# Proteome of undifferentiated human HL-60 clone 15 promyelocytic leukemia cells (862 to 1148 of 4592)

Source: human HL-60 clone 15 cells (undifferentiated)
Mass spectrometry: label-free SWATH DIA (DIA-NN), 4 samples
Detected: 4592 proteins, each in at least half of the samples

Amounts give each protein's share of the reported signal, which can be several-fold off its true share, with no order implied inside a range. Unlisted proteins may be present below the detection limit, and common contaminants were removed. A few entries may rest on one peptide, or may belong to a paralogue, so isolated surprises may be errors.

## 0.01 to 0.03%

| symbol | description |
| --- | --- |
| ABCE1 | ATP-binding cassette sub-family E member 1 |
| ABCF1 | ATP-binding cassette sub-family F member 1 |
| ACAA1 | 3-ketoacyl-CoA thiolase, peroxisomal |
| ACIN1 | Apoptotic chromatin condensation inducer in the nucleus |
| ADAM10 | Disintegrin and metalloproteinase domain-containing protein 10 |
| ADSL | Adenylosuccinate lyase |
| ADSS2 | Adenylosuccinate synthetase isozyme 2 |
| AFG3L2 | Mitochondrial inner membrane m-AAA protease component AFG3L2 |
| AGPS | Alkyldihydroxyacetonephosphate synthase, peroxisomal |
| AHSA1 | Activator of 90 kDa heat shock protein ATPase homolog 1 |
| AIFM1 | Apoptosis-inducing factor 1, mitochondrial |
| AIMP1 | Aminoacyl tRNA synthase complex-interacting multifunctional protein 1 |
| AIP | AH receptor-interacting protein |
| AKR7A2 | Aflatoxin B1 aldehyde reductase member 2 |
| ALDH18A1 | Delta-1-pyrroline-5-carboxylate synthase |
| ANXA4 | Annexin A4 |
| AP1M1 | AP-1 complex subunit mu-1 |
| AP2A2/AP2A1 | AP-2 complex subunit alpha-2 |
| ARHGEF2 | Rho guanine nucleotide exchange factor 2 |
| ARL6IP5 | PRA1 family protein 3 |
| ASF1B/ASF1A | Histone chaperone ASF1B |
| ASS1 | Argininosuccinate synthase |
| ATP2A3 | Sarcoplasmic/endoplasmic reticulum calcium ATPase 3 |
| ATP5F1E/ATP5F1EP2 | ATP synthase F(1) complex subunit epsilon, mitochondrial |
| ATP5MJ | ATP synthase F(0) complex subunit j, mitochondrial |
| ATP6V1B1/ATP6V1B2 | V-type proton ATPase subunit B, kidney isoform |
| BAG2 | BAG family molecular chaperone regulator 2 |
| BCAT1 | Branched-chain-amino-acid aminotransferase, cytosolic |
| BRI3BP | BRI3-binding protein |
| BTF3L4 | Transcription factor BTF3 homolog 4 |
| BZW2 | eIF5-mimic protein 1 |
| CAB39L/CAB39 | Calcium-binding protein 39-like |
| CALU | Calumenin |
| CAPRIN1 | Caprin-1 |
| CBR1 | Carbonyl reductase [NADPH] 1 |
| CBX5 | Chromobox protein homolog 5 |
| CD82 | CD82 antigen |
| CEACAM8 | Cell adhesion molecule CEACAM8 |
| CELF2 | CUGBP Elav-like family member 2 |
| CHCHD2 | Coiled-coil-helix-coiled-coil-helix domain-containing protein 2 |
| CHCHD3 | MICOS complex subunit MIC19 |
| CHD3/CHD4 | Chromodomain-helicase-DNA-binding protein 3 |
| CHD4 | Chromodomain-helicase-DNA-binding protein 4 |
| CHMP4B | Charged multivesicular body protein 4b |
| CLIC6/CLIC5 | Chloride intracellular channel protein 6 |
| COLGALT1 | Procollagen galactosyltransferase 1 |
| COMT | Catechol O-methyltransferase |
| CPSF6 | Cleavage and polyadenylation specificity factor subunit 6 |
| CSNK2B | Casein kinase II subunit beta |
| CTPS1 | CTP synthase 1 |
| CTSC | Dipeptidyl peptidase 1 |
| CYBA | Cytochrome b-245 light chain |
| DCTPP1 | dCTP pyrophosphatase 1 |
| DDX6 | Probable ATP-dependent RNA helicase DDX6 |
| DHCR7 | 7-dehydrocholesterol reductase |
| DIS3 | Exosome complex exonuclease RRP44 |
| DLST | Dihydrolipoyllysine-residue succinyltransferase component of 2-oxoglutarate dehydrogenase complex, mitochondrial |
| DNAJA2 | DnaJ homolog subfamily A member 2 |
| DNAJB11 | DnaJ homolog subfamily B member 11 |
| DNM1L | Dynamin-1-like protein |
| DNM2/DNM3 | Dynamin-2 |
| DPP7 | Dipeptidyl peptidase 2 |
| DR1 | Protein Dr1 |
| DRG1 | Developmentally-regulated GTP-binding protein 1 |
| DYNC1H1 | Cytoplasmic dynein 1 heavy chain 1 |
| ECHDC1 | Ethylmalonyl-CoA decarboxylase |
| ECI1 | Enoyl-CoA delta isomerase 1, mitochondrial |
| EFTUD2 | 116 kDa U5 small nuclear ribonucleoprotein component |
| EHD1 | EH domain-containing protein 1 |
| EIF2S1 | Eukaryotic translation initiation factor 2 subunit 1 |
| EIF2S3 | Eukaryotic translation initiation factor 2 subunit 3 |
| EIF3D | Eukaryotic translation initiation factor 3 subunit D |
| EIF3E | Eukaryotic translation initiation factor 3 subunit E |
| EIF3I | Eukaryotic translation initiation factor 3 subunit I |
| EIF3J | Eukaryotic translation initiation factor 3 subunit J |
| EIF4EBP1 | Eukaryotic translation initiation factor 4E-binding protein 1 |
| EIF4G1 | Eukaryotic translation initiation factor 4 gamma 1 |
| EIF4G2 | Eukaryotic translation initiation factor 4 gamma 2 |
| ELMO1/ELMO2 | Engulfment and cell motility protein 1 |
| EMD | Emerin |
| ERH | Enhancer of rudimentary homolog |
| ERMP1 | Endoplasmic reticulum metallopeptidase 1 |
| ERP44 | Endoplasmic reticulum resident protein 44 |
| FAM162A | Protein FAM162A |
| FBP1 | Fructose-1,6-bisphosphatase 1 |
| FCER1G | High affinity immunoglobulin epsilon receptor subunit gamma |
| FDFT1 | Squalene synthase |
| FKBP3 | Peptidyl-prolyl cis-trans isomerase FKBP3 |
| FKBP8 | Peptidyl-prolyl cis-trans isomerase FKBP8 |
| FMNL1 | Formin-like protein 1 |
| GALK1 | Galactokinase |
| GARS1 | Glycine--tRNA ligase |
| GCN1 | Stalled ribosome sensor GCN1 |
| GGCT | Gamma-glutamylcyclotransferase |
| GLRX3 | Glutaredoxin-3 |
| GM2A | Ganglioside GM2 activator |
| GMPS | GMP synthase [glutamine-hydrolyzing] |
| GRN | Progranulin |
| GSPT1 | Eukaryotic peptide chain release factor GTP-binding subunit ERF3A |
| GSR | Glutathione reductase, mitochondrial |
| GSTK1 | Glutathione S-transferase kappa 1 |
| H1-10 | Histone H1.10 |
| HCLS1 | Hematopoietic lineage cell-specific protein |
| HK3 | Hexokinase-3 |
| HLA-A | HLA class I histocompatibility antigen, A alpha chain |
| HMGB3 | High mobility group protein B3 |
| HNRNPH2 | Heterogeneous nuclear ribonucleoprotein H2 |
| HNRNPH3 | Heterogeneous nuclear ribonucleoprotein H3 |
| HNRNPUL1 | Heterogeneous nuclear ribonucleoprotein U-like protein 1 |
| HPCAL1 | Hippocalcin-like protein 1 |
| HSD17B4 | Peroxisomal multifunctional enzyme type 2 |
| HSPA4 | Heat shock 70 kDa protein 4 |
| HTATSF1 | 17S U2 SnRNP complex component HTATSF1 |
| HVCN1 | Voltage-gated hydrogen channel 1 |
| IER3IP1 | Immediate early response 3-interacting protein 1 |
| IMPDH1 | Inosine-5'-monophosphate dehydrogenase 1 |
| INPP5D | Phosphatidylinositol 3,4,5-trisphosphate 5-phosphatase 1 |
| IPO4 | Importin-4 |
| ITGB1 | Integrin beta-1 |
| ITGB3 | Integrin beta-3 |
| KPNA2 | Importin subunit alpha-1 |
| LAMTOR1 | Ragulator complex protein LAMTOR1 |
| LAP3 | Cytosol aminopeptidase |
| LAT2 | Linker for activation of T-cells family member 2 |
| LRRC47 | Leucine-rich repeat-containing protein 47 |
| LSM2 | U6 snRNA-associated Sm-like protein LSm2 |
| LYPLA1 | Acyl-protein thioesterase 1 |
| MANF | Mesencephalic astrocyte-derived neurotrophic factor |
| MAT2A | S-adenosylmethionine synthase isoform type-2 |
| MBNL1 | Muscleblind-like protein 1 |
| MCTS1 | Malignant T-cell-amplified sequence 1 |
| MESD | LRP chaperone MESD |
| METAP1 | Methionine aminopeptidase 1 |
| MOGS | Mannosyl-oligosaccharide glucosidase |
| MPST | 3-mercaptopyruvate sulfurtransferase |
| MTA2 | Metastasis-associated protein MTA2 |
| MTDH | Protein LYRIC |
| MZB1 | Marginal zone B- and B1-cell-specific protein |
| NCF2 | Neutrophil cytosol factor 2 |
| NCF4 | Neutrophil cytosol factor 4 |
| NCLN | BOS complex subunit NCLN |
| NDUFA13 | NADH dehydrogenase [ubiquinone] 1 alpha subcomplex subunit 13 |
| NDUFA2 | NADH dehydrogenase [ubiquinone] 1 alpha subcomplex subunit 2 |
| NDUFB10 | NADH dehydrogenase [ubiquinone] 1 beta subcomplex subunit 10 |
| NDUFS1 | NADH-ubiquinone oxidoreductase 75 kDa subunit, mitochondrial |
| NDUFS4 | NADH dehydrogenase [ubiquinone] iron-sulfur protein 4, mitochondrial |
| NNT | NAD(P) transhydrogenase, mitochondrial |
| NOMO2 | BOS complex subunit NOMO2 |
| NOP10 | H/ACA ribonucleoprotein complex subunit 3 |
| NPM3 | Nucleoplasmin-3 |
| NPTN | Neuroplastin |
| NRAS/KRAS | GTPase NRas |
| NSUN2 | RNA cytosine C(5)-methyltransferase NSUN2 |
| NUP210 | Nuclear pore membrane glycoprotein 210 |
| NUP50 | Nuclear pore complex protein Nup50 |
| NUP93 | Nuclear pore complex protein Nup93 |
| OCIAD1 | OCIA domain-containing protein 1 |
| OXCT1 | Succinyl-CoA:3-ketoacid coenzyme A transferase 1, mitochondrial |
| OXSR1 | Serine/threonine-protein kinase OSR1 |
| P4HA1 | Prolyl 4-hydroxylase subunit alpha-1 |
| PCNP | PEST proteolytic signal-containing nuclear protein |
| PDCD10 | Programmed cell death protein 10 |
| PFDN1 | Prefoldin subunit 1 |
| PGM1 | Phosphoglucomutase-1 |
| PGP | Glycerol-3-phosphate phosphatase |
| PGRMC1 | Membrane-associated progesterone receptor component 1 |
| PLIN3 | Perilipin-3 |
| PPP1CA | Serine/threonine-protein phosphatase PP1-alpha catalytic subunit |
| PPP1R7 | Protein phosphatase 1 regulatory subunit 7 |
| PPP3R1 | Calcineurin subunit B type 1 |
| PRPF31 | U4/U6 small nuclear ribonucleoprotein Prp31 |
| PRPF8 | Pre-mRNA-processing-splicing factor 8 |
| PSAT1 | Phosphoserine aminotransferase |
| PSMB3 | Proteasome subunit beta type-3 |
| PSMB8 | Proteasome subunit beta type-8 |
| PSMC1 | 26S proteasome regulatory subunit 4 |
| PSMC2 | 26S proteasome regulatory subunit 7 |
| PSMC6 | 26S proteasome regulatory subunit 10B |
| PSMD13 | 26S proteasome non-ATPase regulatory subunit 13 |
| PSMD3 | 26S proteasome non-ATPase regulatory subunit 3 |
| PSMD6 | 26S proteasome non-ATPase regulatory subunit 6 |
| PSMD8 | 26S proteasome non-ATPase regulatory subunit 8 |
| PUF60 | Poly(U)-binding-splicing factor PUF60 |
| PUS1 | Pseudouridylate synthase 1 homolog |
| QARS1 | Glutamine--tRNA ligase |
| RAB14 | Ras-related protein Rab-14 |
| RAB32 | Ras-related protein Rab-32 |
| RAB5B | Ras-related protein Rab-5B |
| RAB5C | Ras-related protein Rab-5C |
| RAB8A/RAB8B | Ras-related protein Rab-8A |
| RAB8B | Ras-related protein Rab-8B |
| RAD23A/RAD23B | UV excision repair protein RAD23 homolog A |
| RFC5 | Replication factor C subunit 5 |
| RHOA | Transforming protein RhoA |
| RNASEH2A | Ribonuclease H2 subunit A |
| RPL28 | Large ribosomal subunit protein eL28 |
| RPL36AL | Ribosomal protein eL42-like |
| RPS6KA3/RPS6KA1 | Ribosomal protein S6 kinase alpha-3 |
| RRM1 | Ribonucleoside-diphosphate reductase large subunit |
| RTN3 | Reticulon-3 |
| RTRAF | RNA transcription, translation and transport factor protein |
| SACM1L | Phosphatidylinositol-3-phosphatase SAC1 |
| SAE1 | SUMO-activating enzyme subunit 1 |
| SAMM50 | Sorting and assembly machinery component 50 homolog |
| SARS1 | Serine--tRNA ligase, cytoplasmic |
| SDHA | Succinate dehydrogenase [ubiquinone] flavoprotein subunit, mitochondrial |
| SDHB | Succinate dehydrogenase [ubiquinone] iron-sulfur subunit, mitochondrial |
| SEC31A | Protein transport protein Sec31A |
| SEC62 | Translocation protein SEC62 |
| SEPTIN2 | Septin-2 |
| SEPTIN6/SEPTIN8/SEPTIN11 | Septin-6 |
| SF1 | Splicing factor 1 |
| SF3A2 | Splicing factor 3A subunit 2 |
| SF3A3 | Splicing factor 3A subunit 3 |
| SF3B2 | Splicing factor 3B subunit 2 |
| SKP1 | S-phase kinase-associated protein 1 |
| SLC16A3 | Monocarboxylate transporter 4 |
| SLC1A5 | Neutral amino acid transporter B(0) |
| SLC25A10 | Mitochondrial dicarboxylate carrier |
| SLC25A11 | Mitochondrial 2-oxoglutarate/malate carrier protein |
| SLC25A6 | ADP/ATP translocase 3 |
| SLC2A1 | Solute carrier family 2, facilitated glucose transporter member 1 |
| SLC30A7 | Zinc transporter 7 |
| SLC3A2 | Amino acid transporter heavy chain SLC3A2 |
| SMARCA5 | SWI/SNF-related matrix-associated actin-dependent regulator of chromatin subfamily A member 5 |
| SMC1A | Structural maintenance of chromosomes protein 1A |
| SMCHD1 | Structural maintenance of chromosomes flexible hinge domain-containing protein 1 |
| SMN1 | Survival motor neuron protein |
| SMS | Spermine synthase |
| SNRNP200 | U5 small nuclear ribonucleoprotein 200 kDa helicase |
| SNRNP70 | U1 small nuclear ribonucleoprotein 70 kDa |
| SNRPC | U1 small nuclear ribonucleoprotein C |
| SNX3 | Sorting nexin-3 |
| SOD2 | Superoxide dismutase [Mn], mitochondrial |
| SORD | Sorbitol dehydrogenase |
| SPCS2 | Signal peptidase complex subunit 2 |
| SPTAN1 | Spectrin alpha chain, non-erythrocytic 1 |
| SPTBN1 | Spectrin beta chain, non-erythrocytic 1 |
| SQOR | Sulfide:quinone oxidoreductase, mitochondrial |
| SRI | Sorcin |
| SRPRA | Signal recognition particle receptor subunit alpha |
| SRRT | Serrate RNA effector molecule homolog |
| SRSF10 | Serine/arginine-rich splicing factor 10 |
| STOML2 | Stomatin-like protein 2, mitochondrial |
| SUCLA2 | Succinate--CoA ligase [ADP-forming] subunit beta, mitochondrial |
| SUGT1 | Protein SGT1 homolog |
| SYNGR2 | Synaptogyrin-2 |
| TCEA1 | Transcription elongation factor A protein 1 |
| TECR | Very-long-chain enoyl-CoA reductase |
| TIA1/TIAL1 | Cytotoxic granule associated RNA binding protein TIA1 |
| TIMM44 | Mitochondrial import inner membrane translocase subunit TIM44 |
| TM9SF2 | Transmembrane 9 superfamily member 2 |
| TMED2 | Transmembrane emp24 domain-containing protein 2 |
| TMEM43 | Transmembrane protein 43 |
| TMX3 | Protein disulfide-isomerase TMX3 |
| TOP2A/TOP2B | DNA topoisomerase 2-alpha |
| TOR1AIP1 | Torsin-1A-interacting protein 1 |
| TPP1 | Tripeptidyl-peptidase 1 |
| TPP2 | Tripeptidyl-peptidase 2 |
| TPR | Nucleoprotein TPR |
| TPT1 | Translationally-controlled tumor protein |
| TRA2B/TRA2A | Transformer-2 protein homolog beta |
| TRAPPC3 | Trafficking protein particle complex subunit 3 |
| TTLL12 | Tubulin--tyrosine ligase-like protein 12 |
| UBA2 | SUMO-activating enzyme subunit 2 |
| UBE2D1/UBE2D3/UBE2D2/… | Ubiquitin-conjugating enzyme E2 D1 |
| UBE2I | SUMO-conjugating enzyme UBC9 |
| UBE2L3 | Ubiquitin-conjugating enzyme E2 L3 |
| UBR4 | E3 ubiquitin-protein ligase UBR4 |
| UBTF | Nucleolar transcription factor 1 |
| UCHL3 | Ubiquitin carboxyl-terminal hydrolase isozyme L3 |
| UCHL5 | Ubiquitin carboxyl-terminal hydrolase isozyme L5 |
| UFC1 | Ubiquitin-fold modifier-conjugating enzyme 1 |
| UGGT2/UGGT1 | UDP-glucose:glycoprotein glucosyltransferase 2 |
| UGP2 | UTP--glucose-1-phosphate uridylyltransferase |
| UQCRC2 | Cytochrome b-c1 complex subunit 2, mitochondrial |
| UQCRFS1 | Cytochrome b-c1 complex subunit Rieske, mitochondrial |
| USP36 | Ubiquitin carboxyl-terminal hydrolase 36 |
| USP5 | Ubiquitin carboxyl-terminal hydrolase 5 |
| VMA21 | Vacuolar ATPase assembly integral membrane protein VMA21 |
| VPS26A | Vacuolar protein sorting-associated protein 26A |
| VPS29 | Vacuolar protein sorting-associated protein 29 |
| VTA1 | Vacuolar protein sorting-associated protein VTA1 homolog |
| XPNPEP1 | Xaa-Pro aminopeptidase 1 |
| YBX3/YBX1 | Y-box-binding protein 3 |
| ZBTB8OS | Protein archease |
| ZNF207 | BUB3-interacting and GLEBS motif-containing protein ZNF207 |